# Probable phospholipid transport protein YdbH (ydbH) in Escherichia coli [P52645]

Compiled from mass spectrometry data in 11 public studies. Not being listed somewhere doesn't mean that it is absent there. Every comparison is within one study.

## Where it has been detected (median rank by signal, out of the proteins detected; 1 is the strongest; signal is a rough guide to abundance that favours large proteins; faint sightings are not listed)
- cultured cells | #1300 of 2500 (5 studies, 970 to 1900)
- cultured cells (Escherichia coli with Escherichia virus T7) | #1500 of 2700 (1 study)

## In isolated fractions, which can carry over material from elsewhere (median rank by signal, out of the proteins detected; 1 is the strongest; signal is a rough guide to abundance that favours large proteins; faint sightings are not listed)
- cultured cells, membrane vesicles, gradient fraction 10 | #260 of 1100 (1 study)
- cultured cells, membrane vesicles | #330 of 1500 (1 study)
- cultured cells, membrane vesicles, gradient fraction 8 | #420 of 2000 (1 study)
- cultured cells, membrane vesicles, gradient fraction 7 | #480 of 2000 (1 study)
- cultured cells, membrane vesicles, gradient fraction 11 | #500 of 1900 (1 study)
- cultured cells, membrane vesicles, gradient fraction 6 | #550 of 2000 (1 study)
- cultured cells, membrane vesicles, gradient fraction 5 | #560 of 2000 (1 study)
- cultured cells, membranes | #560 of 2000 (1 study)
- cultured cells, membrane vesicles, gradient fraction 4 | #580 of 2000 (1 study)

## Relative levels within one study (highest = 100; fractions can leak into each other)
- fractions of cultured cells: membrane vesicles 100, membrane vesicles, gradient fraction 8 99, membrane vesicles, gradient fraction 10 98, membrane vesicles, gradient fraction 7 85, down to membrane vesicles, gradient fraction 2 45

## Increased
- Escherichia coli K12 cells recovered from titanium discs after 24 h; nanopillar surface NW-850-5 vs smooth titanium control surface: 2.9× (n=3)
- Escherichia coli K-12 MG1655 cultures; 5x rnpA49 amplification vs rnpA49 parent, both at 40 C: 1.5× (n=2)

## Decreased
- Escherichia coli K-12 cells; valine added vs no addition, editing-deficient IleRS: 1.6× (n=4)
- Escherichia coli clinical strain B36 cells; human serum vs RPMI medium, 2 h: 6.6× (n=6)